Escherichia coli nmpC (Putative outer membrane porin protein NmpC)

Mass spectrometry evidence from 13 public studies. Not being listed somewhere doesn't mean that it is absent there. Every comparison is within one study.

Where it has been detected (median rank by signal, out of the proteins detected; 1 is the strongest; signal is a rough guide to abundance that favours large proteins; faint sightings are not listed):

  cultured cells (Escherichia coli with Escherichia virus T7)  no. 570 of 2700 (1 study)
  biofilm  no. 1100 of 2400 (1 study)

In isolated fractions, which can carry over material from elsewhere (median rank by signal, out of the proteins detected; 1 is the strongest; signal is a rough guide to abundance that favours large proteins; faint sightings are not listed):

  cultured cells, extracellular vesicles  no. 53 of 660 (2 studies, 52 to 54)
  cultured cells, insoluble fraction  no. 260 of 2100 (1 study)
  cultured cells, membrane vesicles, gradient fraction 10  no. 300 of 1100 (1 study)
  cultured cells, membrane vesicles  no. 380 of 1500 (1 study)
  cultured cells, membrane vesicles, gradient fraction 8  no. 450 of 2000 (1 study)
  cultured cells, membrane vesicles, gradient fraction 7  no. 570 of 2000 (1 study)

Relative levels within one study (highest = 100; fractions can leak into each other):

  fractions of cultured cells: membrane vesicles, gradient fraction 8 100, membrane vesicles 97, membrane vesicles, gradient fraction 10 89, membrane vesicles, gradient fraction 7 80, down to membrane vesicles, gradient fraction 2 48

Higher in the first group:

  TMN vs water control, in biofilms of Escherichia coli strain Ec223: 2.8-fold (n=4)
  CP4-57 prophage deletion vs wild type, mid-log in LB, in Escherichia coli BW25113 cultures: 6.2-fold (n=3)
  ssrA deletion vs wild type, mid-log in LB, in Escherichia coli BW25113 cultures: 7.9-fold (n=3)
  CP4-57 prophage deletion vs wild type, both with pMW118 vector, in Escherichia coli BW25113 cultures carrying the pMW118 vector: 5-fold (n=3)
  ssrA deletion vs wild type, both with pMW118 vector, in Escherichia coli BW25113 cultures carrying the pMW118 vector: 5-fold (n=3); this study has 2 more such comparisons
  human serum vs RPMI medium, 2 h, in Escherichia coli clinical strain MS14387 cells: 1.9-fold (n=6)
  aerobic vs anaerobic growth, wild type, in uropathogenic Escherichia coli CFT073 cells grown in MOPS glucose minimal medium: 2.7-fold (n=3)
  lon E240K suppressor vs rnpA49 parent, both at 40 C, in Escherichia coli K-12 MG1655 cultures: 2.2-fold (n=2)
  5x rnpA49 amplification vs rnpA49 parent, both at 30 C, in Escherichia coli K-12 MG1655 cultures: 1.6-fold (n=2)
  5x rnpA49 amplification vs rnpA49 parent, both at 40 C, in Escherichia coli K-12 MG1655 cultures: 4-fold (n=2)
  evolved K4Me2 vs K4e parental strain, during mevalonate production, in engineered formatotrophic Escherichia coli K4 strains carrying the mevalonate pathway plasmid: 1.8-fold (n=4)

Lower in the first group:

  fur ryhB double deletion vs wild type, aerobic growth, in uropathogenic Escherichia coli CFT073 cells grown in MOPS glucose minimal medium: 2.3-fold (n=3)
  nitroxoline-resistant mutant M1 vs wild type, in Escherichia coli ATCC 25922 grown to early stationary phase in Mueller-Hinton broth: 3.1-fold (n=4)
  nitroxoline-resistant mutant M7 vs wild type, in Escherichia coli ATCC 25922 grown to early stationary phase in Mueller-Hinton broth: 2.6-fold (n=4)
  nitroxoline-resistant mutant M10 vs wild type, in Escherichia coli ATCC 25922 grown to early stationary phase in Mueller-Hinton broth: 8.1-fold (n=4)
  tolC ybjP double deletion vs wild type, exponential phase, in Escherichia coli BW25113 cells grown in Mueller Hinton broth, exponential phase: 4.1-fold (n=3)

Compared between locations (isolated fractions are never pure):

  outer membrane vesicles vs parent whole bacteria, in Escherichia coli cultured cells: 79-fold higher (n=3)